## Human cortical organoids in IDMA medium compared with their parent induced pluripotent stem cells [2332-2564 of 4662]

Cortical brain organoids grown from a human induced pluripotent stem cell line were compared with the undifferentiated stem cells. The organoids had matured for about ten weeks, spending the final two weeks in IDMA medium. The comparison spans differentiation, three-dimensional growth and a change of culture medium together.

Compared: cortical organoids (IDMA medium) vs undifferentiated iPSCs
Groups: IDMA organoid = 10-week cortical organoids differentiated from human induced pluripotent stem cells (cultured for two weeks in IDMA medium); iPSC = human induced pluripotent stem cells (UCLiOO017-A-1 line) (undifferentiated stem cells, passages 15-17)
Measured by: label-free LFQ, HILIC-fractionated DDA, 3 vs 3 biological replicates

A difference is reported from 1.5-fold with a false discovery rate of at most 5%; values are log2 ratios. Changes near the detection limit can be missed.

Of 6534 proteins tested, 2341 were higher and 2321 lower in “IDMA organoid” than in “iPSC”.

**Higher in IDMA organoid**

| gene | protein id | protein | log2 fold change |
| --- | --- | --- | --- |
| UCHL1 | P09936 | Ubiquitin carboxyl-terminal hydrolase isozyme L1 | +1.8 |
| TUB | P50607 | Tubby protein homolog | +1.8 |
| FSCN1 | Q16658 | Fascin | +1.8 |
| ARPC5 | O15511 | Actin-related protein 2/3 complex subunit 5 | +1.8 |
| LETM1 | O95202 | Mitochondrial proton/calcium exchanger protein | +1.8 |
| CALB1 | P05937 | Calbindin | +1.8 |
| RIC8A | Q9NPQ8 | Chaperone Ric-8A | +1.8 |
| GLRX | P35754 | Glutaredoxin-1 | +1.8 |
| FKBP1A | P62942 | Peptidyl-prolyl cis-trans isomerase FKBP1A | +1.8 |
| PMVK | Q15126 | Phosphomevalonate kinase | +1.8 |
| PAIP1 | Q9H074 | Polyadenylate-binding protein-interacting protein 1 | +1.8 |
| VPS13D | Q5THJ4 | Intermembrane lipid transfer protein VPS13D | +1.8 |
| PFKM | P08237 | ATP-dependent 6-phosphofructokinase, muscle type | +1.8 |
| XPNPEP1 | Q9NQW7 | Xaa-Pro aminopeptidase 1 | +1.8 |
| PRKACA | P17612 | cAMP-dependent protein kinase catalytic subunit alpha | +1.8 |
| VPS45 | Q9NRW7 | Vacuolar protein sorting-associated protein 45 | +1.8 |
| ATP6V1B2 | P21281 | V-type proton ATPase subunit B, brain isoform | +1.8 |
| VPS13C | Q709C8 | Intermembrane lipid transfer protein VPS13C | +1.8 |
| SGSH | P51688 | N-sulphoglucosamine sulphohydrolase | +1.8 |
| DLAT | P10515 | Dihydrolipoyllysine-residue acetyltransferase component of pyruvate dehydrogenase complex, mitochondrial | +1.8 |
| FSD1 | Q9BTV5 | Fibronectin type III and SPRY domain-containing protein 1 | +1.8 |
| MDH2 | P40926 | Malate dehydrogenase, mitochondrial | +1.8 |
| CLIP1 | P30622 | CAP-Gly domain-containing linker protein 1 | +1.8 |
| GABRB3 | P28472 | Gamma-aminobutyric acid receptor subunit beta-3 | +1.8 |
| CANX | P27824 | Calnexin | +1.8 |
| NDUFS8 | O00217 | NADH dehydrogenase [ubiquinone] iron-sulfur protein 8, mitochondrial | +1.8 |
| CRYZL1 | O95825 | Quinone oxidoreductase-like protein 1 | +1.7 |
| RAP2B | P61225 | Ras-related protein Rap-2b | +1.7 |
| PPM1A | P35813 | Protein phosphatase 1A | +1.7 |
| EXOC3 | O60645 | Exocyst complex component 3 | +1.7 |
| ARMCX3 | Q9UH62 | Armadillo repeat-containing X-linked protein 3 | +1.7 |
| UNK | Q9C0B0 | RING finger protein unkempt homolog | +1.7 |
| PRDX2 | P32119 | Peroxiredoxin-2 | +1.7 |
| SNRPD3 | P62318 | Small nuclear ribonucleoprotein Sm D3 | +1.7 |
| TPI1 | P60174 | Triosephosphate isomerase | +1.7 |
| RETREG3 | Q86VR2 | Reticulophagy regulator 3 | +1.7 |
| ARFGEF3 | Q5TH69 | Brefeldin A-inhibited guanine nucleotide-exchange protein 3 | +1.7 |
| VTA1 | Q9NP79 | Vacuolar protein sorting-associated protein VTA1 homolog | +1.7 |
| STK39 | Q9UEW8 | STE20/SPS1-related proline-alanine-rich protein kinase | +1.7 |
| VPS35 | Q96QK1 | Vacuolar protein sorting-associated protein 35 | +1.7 |
| PDHB | P11177 | Pyruvate dehydrogenase E1 component subunit beta, mitochondrial | +1.7 |
| COQ7 | Q99807 | NADPH-dependent 3-demethoxyubiquinone 3-hydroxylase, mitochondrial | +1.7 |
| IGFBP2 | P18065 | Insulin-like growth factor-binding protein 2 | +1.7 |
| SCAMP1 | O15126 | Secretory carrier-associated membrane protein 1 | +1.7 |
| VAT1L | Q9HCJ6 | Synaptic vesicle membrane protein VAT-1 homolog-like | +1.7 |
| DGLUCY | Q7Z3D6 | D-glutamate cyclase, mitochondrial | +1.7 |
| ATP5PD | O75947 | ATP synthase peripheral stalk subunit d, mitochondrial | +1.7 |
| LGALS3 | P17931 | Galectin-3 | +1.7 |
| ATP5PB | P24539 | ATP synthase peripheral stalk subunit b, mitochondrial | +1.7 |
| CLASP2 | E3W994 | Cytoplasmic linker associated protein 2 | +1.7 |
| ACAA1 | P09110 | 3-ketoacyl-CoA thiolase, peroxisomal | +1.7 |
| DCTN4 | Q9UJW0 | Dynactin subunit 4 | +1.7 |
| ERGIC1 | Q969X5 | Endoplasmic reticulum-Golgi intermediate compartment protein 1 | +1.7 |
| H6PD | O95479 | GDH/6PGL endoplasmic bifunctional protein | +1.7 |
| RPTOR | Q8N122 | Regulatory-associated protein of mTOR | +1.7 |
| NDUFA13 | Q9P0J0 | NADH dehydrogenase [ubiquinone] 1 alpha subcomplex subunit 13 | +1.7 |
| FTH1 | P02794 | Ferritin heavy chain | +1.7 |
| ESD | P10768 | S-formylglutathione hydrolase | +1.7 |
| PIN1 | Q13526 | Peptidyl-prolyl cis-trans isomerase NIMA-interacting 1 | +1.7 |

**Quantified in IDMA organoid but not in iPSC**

| symbol | accession | protein | replicates detected |
| --- | --- | --- | --- |
| PAK6 | Q9NQU5 | Serine/threonine-protein kinase PAK 6 | 3/3 |
| TMTC4 | Q5T4D3 | Protein O-mannosyl-transferase TMTC4 | 3/3 |
| B4GALNT1 | Q00973 | Beta-1,4 N-acetylgalactosaminyltransferase 1 | 3/3 |
| VPS26C | O14972 | Vacuolar protein sorting-associated protein 26C | 3/3 |
| HEPACAM | Q14CZ8 | Hepatic and glial cell adhesion molecule | 3/3 |
| SYT3 | Q9BQG1 | Synaptotagmin-3 | 3/3 |
| ARPP21 | Q9UBL0 | cAMP-regulated phosphoprotein 21 | 3/3 |
| PHACTR3 | Q96KR7 | Phosphatase and actin regulator 3 | 3/3 |
| MEGF8 | Q7Z7M0 | Multiple epidermal growth factor-like domains protein 8 | 3/3 |
| SOS2 | Q07890 | Son of sevenless homolog 2 | 3/3 |
| OSBPL5 | Q9H0X9 | Oxysterol-binding protein-related protein 5 | 3/3 |
| FAM219A | Q8IW50 | Protein FAM219A | 3/3 |
| LRFN2 | Q9ULH4 | Leucine-rich repeat and fibronectin type-III domain-containing protein 2 | 3/3 |
| LRRTM2 | O43300 | Leucine-rich repeat transmembrane neuronal protein 2 | 3/3 |
| LRRTM3 | Q86VH5 | Leucine-rich repeat transmembrane neuronal protein 3 | 3/3 |
| MTSS1 | O43312 | Protein MTSS 1 | 3/3 |
| KCTD7 | Q96MP8 | BTB/POZ domain-containing protein KCTD7 | 3/3 |
| RIMBP2 | O15034 | RIMS-binding protein 2 | 3/3 |
| DGKI | O75912 | Diacylglycerol kinase iota | 3/3 |
| EFNA3 | P52797 | Ephrin-A3 | 3/3 |
| PID1 | Q7Z2X4 | PTB-containing, cubilin and LRP1-interacting protein | 3/3 |
| MKRN3 | Q13064 | E3 ubiquitin-protein ligase makorin-3 | 3/3 |
| GRIK2 | Q13002 | Glutamate receptor ionotropic, kainate 2 | 3/3 |
| SHB | Q15464 | SH2 domain-containing adapter protein B | 3/3 |
| ADGRB1 | O14514 | Adhesion G protein-coupled receptor B1 | 3/3 |
| CNTNAP3/CNTNAP3B | Q9BZ76 | Contactin-associated protein-like 3 | 3/3 |
| U2AF1 | Q01081 | Splicing factor U2AF 35 kDa subunit | 3/3 |
| ANKRD46 | Q86W74 | Ankyrin repeat domain-containing protein 46 | 3/3 |
| NIPSNAP3B | Q9BS92 | Protein NipSnap homolog 3B | 3/3 |
| LRRC8B | Q6P9F7 | Volume-regulated anion channel subunit LRRC8B | 3/3 |
| STK11 | Q15831 | Serine/threonine-protein kinase STK11 | 3/3 |
| NKIRAS1 | Q9NYS0 | NF-kappa-B inhibitor-interacting Ras-like protein 1 | 3/3 |
| TMOD1 | P28289 | Tropomodulin-1 | 3/3 |
| SLA | Q13239 | Src-like-adapter | 3/3 |
| FEZ1 | Q99689 | Fasciculation and elongation protein zeta-1 | 3/3 |
| VPS37D | Q86XT2 | Vacuolar protein sorting-associated protein 37D | 3/3 |
| UVRAG | Q9P2Y5 | UV radiation resistance-associated gene protein | 3/3 |
| LRFN3 | Q9BTN0 | Leucine-rich repeat and fibronectin type-III domain-containing protein 3 | 3/3 |
| SYT4 | Q9H2B2 | Synaptotagmin-4 | 3/3 |
| DENND4B | O75064 | DENN domain-containing protein 4B | 3/3 |
| EPHA7 | Q15375 | Ephrin type-A receptor 7 | 3/3 |
| CYTH3 | O43739 | Cytohesin-3 | 3/3 |
| NAT14 | Q8WUY8 | Probable N-acetyltransferase 14 | 3/3 |
| MICU3 | Q86XE3 | Calcium uptake protein 3, mitochondrial | 3/3 |
| MORN4 | Q8NDC4 | MORN repeat-containing protein 4 | 3/3 |
| PSMG3 | Q9BT73 | Proteasome assembly chaperone 3 | 3/3 |
| CMTM4 | Q8IZR5 | CKLF-like MARVEL transmembrane domain-containing protein 4 | 3/3 |
| TTBK1 | Q5TCY1 | Tau-tubulin kinase 1 | 3/3 |
| MPPED1 | O15442 | Metallophosphoesterase domain-containing protein 1 | 3/3 |
| DGKE | P52429 | Diacylglycerol kinase epsilon | 3/3 |
| EPHB1 | P54762 | Ephrin type-B receptor 1 | 3/3 |
| LPGAT1 | Q92604 | Acyl-CoA:lysophosphatidylglycerol acyltransferase 1 | 3/3 |
| SPHKAP | Q2M3C7 | A-kinase anchor protein SPHKAP | 3/3 |
| HYCC2 | Q8IXS8 | Hyccin 2 | 3/3 |
| HCN3 | Q9P1Z3 | Potassium/sodium hyperpolarization-activated cyclic nucleotide-gated channel 3 | 3/3 |
| GRM2 | Q14416 | Metabotropic glutamate receptor 2 | 3/3 |
| ROMO1 | P60602 | Reactive oxygen species modulator 1 | 3/3 |
| RXRA | P19793 | Retinoic acid receptor RXR-alpha | 3/3 |

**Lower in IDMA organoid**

| gene | protein id | protein | log2 fold change |
| --- | --- | --- | --- |
| SMG6 | Q86US8 | Telomerase-binding protein EST1A | -1.8 |
| IKBKB | O14920 | Inhibitor of nuclear factor kappa-B kinase subunit beta | -1.8 |
| GALNT1 | Q10472 | Polypeptide N-acetylgalactosaminyltransferase 1 | -1.8 |
| PKP4 | Q99569 | Plakophilin-4 | -1.8 |
| UBL7 | Q96S82 | Ubiquitin-like protein 7 | -1.8 |
| EIF2A | Q9BY44 | Eukaryotic translation initiation factor 2A | -1.8 |
| ECE1 | P42892 | Endothelin-converting enzyme 1 | -1.8 |
| PRRC2A | P48634 | Protein PRRC2A | -1.8 |
| RPL9 | P32969 | Large ribosomal subunit protein uL6 | -1.8 |
| PYM1 | Q9BRP8 | Partner of Y14 and mago | -1.8 |
| NCKIPSD | Q9NZQ3 | NCK-interacting protein with SH3 domain | -1.8 |
| TIMMDC1 | Q9NPL8 | Complex I assembly factor TIMMDC1, mitochondrial | -1.8 |
| NUMB | P49757 | Protein numb homolog | -1.8 |
| SERBP1 | Q8NC51 | SERPINE1 mRNA-binding protein 1 | -1.8 |
| RPP30 | P78346 | Ribonuclease P protein subunit p30 | -1.8 |
| DROSHA | Q9NRR4 | Ribonuclease 3 | -1.8 |
| UHRF1 | Q96T88 | E3 ubiquitin-protein ligase UHRF1 | -1.8 |
| MAPK14 | Q16539 | Mitogen-activated protein kinase 14 | -1.8 |
| SETDB1 | Q15047 | Histone-lysine N-methyltransferase SETDB1 | -1.8 |
| CRABP1 | P29762 | Cellular retinoic acid-binding protein 1 | -1.8 |
| SRRM2 | Q9UQ35 | Serine/arginine repetitive matrix protein 2 | -1.8 |
| MTPAP | Q9NVV4 | Poly(A) RNA polymerase, mitochondrial | -1.8 |
| SORL1 | Q92673 | Sortilin-related receptor | -1.8 |
| ORC5 | O43913 | Origin recognition complex subunit 5 | -1.8 |
| CALU | O43852 | Calumenin | -1.8 |
| SPATS2 | Q86XZ4 | Spermatogenesis-associated serine-rich protein 2 | -1.8 |
| INPPL1 | O15357 | Phosphatidylinositol 3,4,5-trisphosphate 5-phosphatase 2 | -1.8 |
| NSUN2 | Q08J23 | RNA cytosine C(5)-methyltransferase NSUN2 | -1.8 |
| ACTN4 | O43707 | Alpha-actinin-4 | -1.8 |
| RPE | Q96AT9 | Ribulose-phosphate 3-epimerase | -1.8 |
| FXR1 | P51114 | RNA-binding protein FXR1 | -1.8 |
| ORC4 | O43929 | Origin recognition complex subunit 4 | -1.8 |
| ATIC | P31939 | Bifunctional purine biosynthesis protein ATIC | -1.8 |
| POLR2C | P19387 | DNA-directed RNA polymerase II subunit RPB3 | -1.7 |
| KPNA6 | O60684 | Importin subunit alpha-7 | -1.7 |
| RPL19 | P84098 | Large ribosomal subunit protein eL19 | -1.7 |
| CPSF3 | Q9UKF6 | Cleavage and polyadenylation specificity factor subunit 3 | -1.7 |
| SPEN | Q96T58 | Msx2-interacting protein | -1.7 |
| PASK | Q96RG2 | PAS domain-containing serine/threonine-protein kinase | -1.7 |
| TTC27 | Q6P3X3 | Tetratricopeptide repeat protein 27 | -1.7 |
| PBRM1 | Q86U86 | Protein polybromo-1 | -1.7 |
| WDR70 | Q9NW82 | WD repeat-containing protein 70 | -1.7 |
| PPM1G | O15355 | Protein phosphatase 1G | -1.7 |
| DNAJC10 | Q8IXB1 | DnaJ homolog subfamily C member 10 | -1.7 |
| ZC3H18 | Q86VM9 | Zinc finger CCCH domain-containing protein 18 | -1.7 |
| TDRD3 | Q9H7E2 | Tudor domain-containing protein 3 | -1.7 |
| SF3A1 | Q15459 | Splicing factor 3A subunit 1 | -1.7 |
| MRPL49 | Q13405 | Large ribosomal subunit protein mL49 | -1.7 |
| GEMIN5 | Q8TEQ6 | Gem-associated protein 5 | -1.7 |
| C11orf98 | E9PRG8 | Uncharacterized protein C11orf98 | -1.7 |
| SHROOM2 | Q13796 | Protein Shroom2 | -1.7 |
| CDC73 | Q6P1J9 | Parafibromin | -1.7 |
| RPAP3 | Q9H6T3 | RNA polymerase II-associated protein 3 | -1.7 |
| RAD21 | O60216 | Double-strand-break repair protein rad21 homolog | -1.7 |
| IPO8 | O15397 | Importin-8 | -1.7 |
| CTNNBL1 | Q8WYA6 | Beta-catenin-like protein 1 | -1.7 |
| ANKS1A | Q92625 | Ankyrin repeat and SAM domain-containing protein 1A | -1.7 |
| DNAJC7 | Q99615 | DnaJ homolog subfamily C member 7 | -1.7 |

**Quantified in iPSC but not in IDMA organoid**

| gene | accession | protein name | replicates detected |
| --- | --- | --- | --- |
| OFD1 | O75665 | Centriole and centriolar satellite protein OFD1 | 3/3 |
| ALKBH7 | Q9BT30 | Alpha-ketoglutarate-dependent dioxygenase alkB homolog 7, mitochondrial | 3/3 |
| JADE3 | Q92613 | Protein Jade-3 | 3/3 |
| GRB10 | Q13322 | Growth factor receptor-bound protein 10 | 3/3 |
| BRCA1 | P38398 | Breast cancer type 1 susceptibility protein | 3/3 |
| LENG8 | Q96PV6 | Leukocyte receptor cluster member 8 | 3/3 |
| ZNF423 | Q2M1K9 | Zinc finger protein 423 | 3/3 |
| TMEM59 | Q9BXS4 | Transmembrane protein 59 | 3/3 |
| PPP2R3A | Q06190 | Serine/threonine-protein phosphatase 2A regulatory subunit B'' subunit alpha | 3/3 |
| CDKN2AIPNL | Q96HQ2 | CDKN2AIP N-terminal-like protein | 3/3 |
| SAV1 | Q9H4B6 | Protein salvador homolog 1 | 3/3 |
| ZFYVE16 | Q7Z3T8 | Zinc finger FYVE domain-containing protein 16 | 3/3 |
| TIMM8B | Q9Y5J9 | Mitochondrial import inner membrane translocase subunit Tim8 B | 3/3 |
| MELK | Q14680 | Maternal embryonic leucine zipper kinase | 3/3 |
| KCTD14 | Q9BQ13 | BTB/POZ domain-containing protein KCTD14 | 3/3 |
| NFKB2 | Q00653 | Nuclear factor NF-kappa-B p100 subunit | 3/3 |
| R3HDM1 | Q15032 | R3H domain-containing protein 1 | 3/3 |
| KANSL3 | Q9P2N6 | KAT8 regulatory NSL complex subunit 3 | 3/3 |
| SELENOK | Q9Y6D0 | Selenoprotein K | 3/3 |
| ATP11C | Q8NB49 | Phospholipid-transporting ATPase IG | 3/3 |
| LRRC42 | Q9Y546 | Leucine-rich repeat-containing protein 42 | 3/3 |
| VWA1 | Q6PCB0 | von Willebrand factor A domain-containing protein 1 | 3/3 |
| HSD11B2 | P80365 | 11-beta-hydroxysteroid dehydrogenase type 2 | 3/3 |
| TSSC4 | Q9Y5U2 | U5 small nuclear ribonucleoprotein TSSC4 | 3/3 |
| ARMCX4 | Q5H9R4 | Armadillo repeat-containing X-linked protein 4 | 3/3 |
| HTATIP2 | Q9BUP3 | Protein HTATIP2 | 3/3 |
| ILRUN | Q9H6K1 | Protein ILRUN | 3/3 |
| SLFN13 | Q68D06 | Schlafen family member 13 | 3/3 |
| ZBTB10 | Q96DT7 | Zinc finger and BTB domain-containing protein 10 | 3/3 |
| CIAO2A | Q9H5X1 | Cytosolic iron-sulfur assembly component 2A | 3/3 |
| ACTR8 | Q9H981 | Actin-related protein 8 | 3/3 |
| PIAS4 | Q8N2W9 | E3 SUMO-protein ligase PIAS4 | 3/3 |
| EPS8L1 | Q8TE68 | Epidermal growth factor receptor kinase substrate 8-like protein 1 | 3/3 |
| FIZ1 | Q96SL8 | Flt3-interacting zinc finger protein 1 | 3/3 |
| SECISBP2 | Q96T21 | Selenocysteine insertion sequence-binding protein 2 | 3/3 |
| HAUS3 | Q68CZ6 | HAUS augmin-like complex subunit 3 | 3/3 |
| TBC1D2B | Q9UPU7 | TBC1 domain family member 2B | 3/3 |
| TADA3 | O75528 | Transcriptional adapter 3 | 3/3 |
| MMP2 | P08253 | 72 kDa type IV collagenase | 3/3 |
| AFG2B | Q9BVQ7 | ATPase family gene 2 protein homolog B | 3/3 |
| POLR3F | Q9H1D9 | DNA-directed RNA polymerase III subunit RPC6 | 3/3 |
| CPZ | Q66K79 | Carboxypeptidase Z | 3/3 |
| BST2 | Q10589 | Bone marrow stromal antigen 2 | 3/3 |
| PARP4 | Q9UKK3 | Protein mono-ADP-ribosyltransferase PARP4 | 3/3 |
| TMEM237 | Q96Q45 | Transmembrane protein 237 | 3/3 |
| ATAD2 | Q6PL18 | ATPase family AAA domain-containing protein 2 | 3/3 |
| BBS4 | Q96RK4 | BBSome complex member BBS4 | 3/3 |
| PLBD1 | Q6P4A8 | Phospholipase B-like 1 | 3/3 |
| ELL | P55199 | RNA polymerase II elongation factor ELL | 3/3 |
| NSMAF | Q92636 | Protein FAN | 3/3 |
| SENP1 | Q9P0U3 | Sentrin-specific protease 1 | 3/3 |
| ZMYM1 | Q5SVZ6 | Zinc finger MYM-type protein 1 | 3/3 |
| NEK3 | P51956 | Serine/threonine-protein kinase Nek3 | 3/3 |
| UBE2R2 | Q712K3 | Ubiquitin-conjugating enzyme E2 R2 | 3/3 |
| COL6A2 | P12110 | Collagen alpha-2(VI) chain | 3/3 |
| AEBP1 | Q8IUX7 | Adipocyte enhancer-binding protein 1 | 3/3 |
| NOTCH2 | Q04721 | Neurogenic locus notch homolog protein 2 | 3/3 |
| KMT2B | Q9UMN6 | Histone-lysine N-methyltransferase 2B | 3/3 |